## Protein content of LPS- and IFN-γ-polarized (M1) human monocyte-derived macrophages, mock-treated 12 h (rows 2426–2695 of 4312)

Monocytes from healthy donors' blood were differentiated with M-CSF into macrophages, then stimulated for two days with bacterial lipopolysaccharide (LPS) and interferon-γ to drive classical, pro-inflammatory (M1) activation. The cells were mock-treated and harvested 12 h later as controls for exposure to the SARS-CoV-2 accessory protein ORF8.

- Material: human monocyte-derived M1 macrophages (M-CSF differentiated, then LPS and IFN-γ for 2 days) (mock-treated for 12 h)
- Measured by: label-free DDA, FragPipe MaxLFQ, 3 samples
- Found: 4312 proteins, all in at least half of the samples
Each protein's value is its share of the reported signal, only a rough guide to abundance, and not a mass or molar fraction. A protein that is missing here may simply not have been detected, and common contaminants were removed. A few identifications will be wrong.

Gene	Protein	Share (ppm)
APIP	Methylthioribulose-1-phosphate dehydratase	33
DMAP1	DNA methyltransferase 1-associated protein 1	33
TPMT	Thiopurine S-methyltransferase	33
VPS26C	Vacuolar protein sorting-associated protein 26C	33
PDE4DIP	Myomegalin	33
MIX23	Protein MIX23	33
GORASP1	Golgi reassembly-stacking protein 1	33
FABP4	Fatty acid-binding protein, adipocyte	33
CMC1	COX assembly mitochondrial protein homolog	33
LST1	Leukocyte-specific transcript 1 protein	33
BTK	Tyrosine-protein kinase BTK	33
ARHGEF11	Rho guanine nucleotide exchange factor 11	33
C11orf54	Ester hydrolase C11orf54	33
FNDC3B	Fibronectin type III domain-containing protein 3B	33
ATP6V0A2	V-type proton ATPase 116 kDa subunit a 2	33
EXOC3	Exocyst complex component 3	33
RNF5	E3 ubiquitin-protein ligase RNF5	33
SEMA4A	Semaphorin-4A	33
DENND3	DENN domain-containing protein 3	33
STAM	Signal transducing adapter molecule 1	33
CZIB	CXXC motif containing zinc binding protein	32
POTEF	POTE ankyrin domain family member F	32
NUP50	Nuclear pore complex protein Nup50	32
SH3GL1	Endophilin-A2	32
GPR107	Protein GPR107	32
VPS16	Vacuolar protein sorting-associated protein 16 homolog	32
GALNT1	Polypeptide N-acetylgalactosaminyltransferase 1	32
CEP170	Centrosomal protein of 170 kDa	32
PRPF4	U4/U6 small nuclear ribonucleoprotein Prp4	32
TNPO1	Transportin-1	32
UBA2	SUMO-activating enzyme subunit 2	32
RPA3	Replication protein A 14 kDa subunit	32
UBASH3B	Ubiquitin-associated and SH3 domain-containing protein B	32
SLC33A1	Acetyl-coenzyme A transporter 1	32
HOOK3	Protein Hook homolog 3	32
CSTF1	Cleavage stimulation factor subunit 1	32
ST3GAL1	CMP-N-acetylneuraminate-beta-galactosamide-alpha-2,3-sialyltransferase 1	32
SMC3	Structural maintenance of chromosomes protein 3	32
ASAP1	Arf-GAP with SH3 domain, ANK repeat and PH domain-containing protein 1	32
MX2	Interferon-induced GTP-binding protein Mx2	32
POLR2E	DNA-directed RNA polymerases I, II, and III subunit RPABC1	32
GALM	Galactose mutarotase	32
P3H1	Prolyl 3-hydroxylase 1	32
NRM	Nurim	32
PDCD5	Programmed cell death protein 5	32
FUBP3	Far upstream element-binding protein 3	32
SGSH	N-sulphoglucosamine sulphohydrolase	32
CD55	Complement decay-accelerating factor	32
AP3S1	AP-3 complex subunit sigma-1	32
CUL4A	Cullin-4A	32
ECHDC3	Enoyl-CoA hydratase domain-containing protein 3, mitochondrial	32
PSMD5	26S proteasome non-ATPase regulatory subunit 5	32
RABGGTA	Geranylgeranyl transferase type-2 subunit alpha	32
UBA6	Ubiquitin-like modifier-activating enzyme 6	32
SPTLC2	Serine palmitoyltransferase 2	32
DPP9	Dipeptidyl peptidase 9	32
ITGA1	Integrin alpha-1	32
DNTTIP2	Deoxynucleotidyltransferase terminal-interacting protein 2	32
GTF2I	General transcription factor II-I	32
RIPK3	Receptor-interacting serine/threonine-protein kinase 3	32
ITFG1	T-cell immunomodulatory protein	32
CRYBG1	Beta/gamma crystallin domain-containing protein 1	32
NUDT5	ADP-sugar pyrophosphatase	32
DYNC1LI2	Cytoplasmic dynein 1 light intermediate chain 2	32
UPP1	Uridine phosphorylase 1	32
PDAP1	28 kDa heat- and acid-stable phosphoprotein	32
PTP4A2	Protein tyrosine phosphatase type IVA 2	32
PDCD1LG2	Programmed cell death 1 ligand 2	32
GOLPH3	Golgi phosphoprotein 3	32
SLIRP	SRA stem-loop-interacting RNA-binding protein, mitochondrial	32
SH3PXD2B	SH3 and PX domain-containing protein 2B	32
CYP2S1	Cytochrome P450 2S1	31
NOC2L	Nucleolar complex protein 2 homolog	31
NOC3L	Nucleolar complex protein 3 homolog	31
EIF3G	Eukaryotic translation initiation factor 3 subunit G	31
SLC25A12	Electrogenic aspartate/glutamate antiporter SLC25A12, mitochondrial	31
SMARCE1	SWI/SNF-related matrix-associated actin-dependent regulator of chromatin subfamily E member 1	31
NIT2	Omega-amidase NIT2	31
EIF3M	Eukaryotic translation initiation factor 3 subunit M	31
SLC25A19	Mitochondrial thiamine pyrophosphate carrier	31
DOCK11	Dedicator of cytokinesis protein 11	31
NUP107	Nuclear pore complex protein Nup107	31
PKN1	Serine/threonine-protein kinase N1	31
SAE1	SUMO-activating enzyme subunit 1	31
WASHC4	WASH complex subunit 4	31
UBE2V1	Ubiquitin-conjugating enzyme E2 variant 1	31
BCKDHB	2-oxoisovalerate dehydrogenase subunit beta, mitochondrial	31
PRKAR2B	cAMP-dependent protein kinase type II-beta regulatory subunit	31
CSGALNACT2	Chondroitin sulfate N-acetylgalactosaminyltransferase 2	31
PAPSS1	Bifunctional 3'-phosphoadenosine 5'-phosphosulfate synthase 1	31
YIPF3	Protein YIPF3	31
DMXL2	DmX-like protein 2	31
DNAJB6	DnaJ homolog subfamily B member 6	31
NMT1	Glycylpeptide N-tetradecanoyltransferase 1	31
CLN8	Protein CLN8	31
PHPT1	14 kDa phosphohistidine phosphatase	31
PRRC2C	Protein PRRC2C	31
TMEM41B	Transmembrane protein 41B	31
HAGH	Hydroxyacylglutathione hydrolase, mitochondrial	31
CLN3	Battenin	31
AKAP13	A-kinase anchor protein 13	31
IL1RN	Interleukin-1 receptor antagonist protein	31
PANX1	Pannexin-1	31
SUGT1	Protein SGT1 homolog	31
ACSF3	Malonate--CoA ligase ACSF3, mitochondrial	31
PHIP	PH-interacting protein	31
TRABD	TraB domain-containing protein	31
PDK3	[Pyruvate dehydrogenase (acetyl-transferring)] kinase isozyme 3, mitochondrial	31
FUCA2	Plasma alpha-L-fucosidase	31
UQCC2	Ubiquinol-cytochrome c reductase complex assembly factor 2	31
ZNF326	DBIRD complex subunit ZNF326	31
ARMT1	Damage-control phosphatase ARMT1	31
MRPL22	Large ribosomal subunit protein uL22m	31
PSEN1	Presenilin-1	31
GAR1	H/ACA ribonucleoprotein complex subunit 1	31
STK26	Serine/threonine-protein kinase 26	31
ATP2C1	Calcium-transporting ATPase type 2C member 1	31
CLIC2	Chloride intracellular channel protein 2	31
ARFGEF2	Brefeldin A-inhibited guanine nucleotide-exchange protein 2	31
PRPSAP2	Phosphoribosyl pyrophosphate synthase-associated protein 2	31
ROGDI	Protein rogdi homolog	31
MYBBP1A	Myb-binding protein 1A	31
HNMT	Histamine N-methyltransferase	31
SNX10	Sorting nexin-10	31
ENTPD1	Ectonucleoside triphosphate diphosphohydrolase 1	31
KMO	Kynurenine 3-monooxygenase	30
SLC25A40	Mitochondrial glutathione transporter SLC25A40	30
GOLGA5	Golgin subfamily A member 5	30
RRS1	Ribosome biogenesis regulatory protein homolog	30
AOAH	Acyloxyacyl hydrolase	30
PPM1B	Protein phosphatase 1B	30
NUDCD1	NudC domain-containing protein 1	30
CRKL	Crk-like protein	30
GMPPB	Mannose-1-phosphate guanylyltransferase catalytic subunit beta	30
CRELD1	Protein disulfide isomerase CRELD1	30
CRTAP	Cartilage-associated protein	30
RBMS1	RNA-binding motif, single-stranded-interacting protein 1	30
ARL15	ADP-ribosylation factor-like protein 15	30
RILPL2	RILP-like protein 2	30
PAIP1	Polyadenylate-binding protein-interacting protein 1	30
C6orf47	Uncharacterized protein C6orf47	30
DAB2	Disabled homolog 2	30
SNX12	Sorting nexin-12	30
S100A12	Protein S100-A12	30
DOCK10	Dedicator of cytokinesis protein 10	30
RPS29	Small ribosomal subunit protein uS14	30
RAB22A	Ras-related protein Rab-22A	30
EIF4A2	Eukaryotic initiation factor 4A-II	30
TBRG4	FAST kinase domain-containing protein 4	30
PISD	Phosphatidylserine decarboxylase proenzyme, mitochondrial	30
TMEM184C	Transmembrane protein 184C	30
DDX27	Probable ATP-dependent RNA helicase DDX27	30
ODR4	Protein odr-4 homolog	30
PMM2	Phosphomannomutase 2	30
STX18	Syntaxin-18	30
RAP2A	Ras-related protein Rap-2a	30
CARS1	Cysteine--tRNA ligase, cytoplasmic	30
MAPKAPK2	MAP kinase-activated protein kinase 2	30
CA2	Carbonic anhydrase 2	30
ADAM17	Disintegrin and metalloproteinase domain-containing protein 17	30
PPP2R2A	Serine/threonine-protein phosphatase 2A 55 kDa regulatory subunit B alpha isoform	30
MFSD10	Major facilitator superfamily domain-containing protein 10	30
LILRA6	Leukocyte immunoglobulin-like receptor subfamily A member 6	30
COPS4	COP9 signalosome complex subunit 4	30
NUDC	Nuclear migration protein nudC	30
MAP1S	Microtubule-associated protein 1S	30
PPFIA1	Liprin-alpha-1	30
PIN1	Peptidyl-prolyl cis-trans isomerase NIMA-interacting 1	30
CIAO2A	Cytosolic iron-sulfur assembly component 2A	30
BACC1	BPTF-associated chromatin complex component 1	30
NUFIP2	FMR1-interacting protein NUFIP2	30
NIPSNAP1	Protein NipSnap homolog 1	30
OXCT1	Succinyl-CoA:3-ketoacid coenzyme A transferase 1, mitochondrial	30
HDGFL2	Hepatoma-derived growth factor-related protein 2	30
PPP1R2	Protein phosphatase inhibitor 2	30
AHSA1	Activator of 90 kDa heat shock protein ATPase homolog 1	29
TBK1	Serine/threonine-protein kinase TBK1	29
UNC13D	Protein unc-13 homolog D	29
CUX1	Protein CASP	29
ATG16L1	Autophagy-related protein 16-1	29
GRK6	G protein-coupled receptor kinase 6	29
VTA1	Vacuolar protein sorting-associated protein VTA1 homolog	29
DHRSX	Polyprenol dehydrogenase	29
HIP1	Huntingtin-interacting protein 1	29
WDR5	WD repeat-containing protein 5	29
LSM2	U6 snRNA-associated Sm-like protein LSm2	29
KIF13B	Kinesin-like protein KIF13B	29
LNPEP	Leucyl-cystinyl aminopeptidase	29
TMEM41A	Transmembrane protein 41A	29
ZNF638	Zinc finger protein 638	29
MRPS31	Small ribosomal subunit protein mS31	29
ELOA	Elongin-A	29
ADCY7	Adenylate cyclase type 7	29
MRPL38	Large ribosomal subunit protein mL38	29
ATP9B	Probable phospholipid-transporting ATPase IIB	29
KPNA3	Importin subunit alpha-4	29
CXCL9	C-X-C motif chemokine 9	29
TXNRD2	Thioredoxin reductase 2, mitochondrial	29
RANBP3	Ran-binding protein 3	29
TMED3	Transmembrane emp24 domain-containing protein 3	29
MFN1	Mitofusin-1	29
PSMF1	Proteasome inhibitor PI31 subunit	29
LPCAT1	Lysophosphatidylcholine acyltransferase 1	29
EIF2B1	Translation initiation factor eIF2B subunit alpha	29
VPS33A	Vacuolar protein sorting-associated protein 33A	29
GP1BA	Platelet glycoprotein Ib alpha chain	29
BROX	BRO1 domain-containing protein BROX	29
RNF149	E3 ubiquitin-protein ligase RNF149	29
IFIT2	Interferon-induced protein with tetratricopeptide repeats 2	29
DDHD1	Phospholipase DDHD1	29
LGALS8	Galectin-8	29
RETREG2	Reticulophagy regulator 2	29
NUP205	Nuclear pore complex protein Nup205	29
CNBP	CCHC-type zinc finger nucleic acid binding protein	29
GNPAT	Dihydroxyacetone phosphate acyltransferase	29
EPS15L1	Epidermal growth factor receptor substrate 15-like 1	29
AGPAT5	1-acyl-sn-glycerol-3-phosphate acyltransferase epsilon	29
SBDS	Ribosome maturation protein SBDS	29
ECHDC1	Ethylmalonyl-CoA decarboxylase	29
SLC9A1	Sodium/hydrogen exchanger 1	29
STK11IP	Serine/threonine-protein kinase 11-interacting protein	29
SORD	Sorbitol dehydrogenase	29
FES	Tyrosine-protein kinase Fes/Fps	29
PARP9	Protein mono-ADP-ribosyltransferase PARP9	28
DDX18	ATP-dependent RNA helicase DDX18	28
HSDL1	Inactive hydroxysteroid dehydrogenase-like protein 1	28
TMEM120A	Transmembrane protein 120A	28
DPP4	Dipeptidyl peptidase 4	28
CPD	Carboxypeptidase D	28
FAM98A	Protein FAM98A	28
APPL1	DCC-interacting protein 13-alpha	28
YIF1B	Protein YIF1B	28
MRPS23	Small ribosomal subunit protein mS23	28
PLPBP	Pyridoxal phosphate homeostasis protein	28
SGTB	Small glutamine-rich tetratricopeptide repeat-containing protein beta	28
HCFC1	Host cell factor 1	28
THUMPD1	THUMP domain-containing protein 1	28
PSMB5	Proteasome subunit beta type-5	28
RABAC1	Prenylated Rab acceptor protein 1	28
BTN2A1	Butyrophilin subfamily 2 member A1	28
BNIP1	Vesicle transport protein SEC20	28
ECPAS	Proteasome adapter and scaffold protein ECM29	28
LRCH4	Leucine-rich repeat and calponin homology domain-containing protein 4	28
EIF4G2	Eukaryotic translation initiation factor 4 gamma 2	28
GPS1	COP9 signalosome complex subunit 1	28
ZDHHC20	Palmitoyltransferase ZDHHC20	28
VWA8	von Willebrand factor A domain-containing protein 8	28
TMEM214	Transmembrane protein 214	28
ORMDL2	ORM1-like protein 2	28
VPS25	Vacuolar protein-sorting-associated protein 25	28
PPP6C	Serine/threonine-protein phosphatase 6 catalytic subunit	28
DYNLRB1	Dynein light chain roadblock-type 1	28
TSC22D4	TSC22 domain family protein 4	28
CREB1	Cyclic AMP-responsive element-binding protein 1	28
DERL2	Derlin-2	28
MRPS17	Small ribosomal subunit protein uS17m	28
DGAT1	Diacylglycerol O-acyltransferase 1	28
CYSTM1	Cysteine-rich and transmembrane domain-containing protein 1	28
PSIP1	PC4 and SFRS1-interacting protein	28
TTYH2	Protein tweety homolog 2	28
MRPL3	Large ribosomal subunit protein uL3m	28
PEX16	Peroxisomal membrane protein PEX16	28
GRK2	Beta-adrenergic receptor kinase 1	28
RRP12	RRP12-like protein	28
CWC27	Spliceosome-associated protein CWC27 homolog	28
AARS1	Alanine--tRNA ligase, cytoplasmic	28
EMC4	ER membrane protein complex subunit 4	28
EEPD1	Endonuclease/exonuclease/phosphatase family domain-containing protein 1	28
CPNE1	Copine-1	28
ITPRID2	Protein ITPRID2	28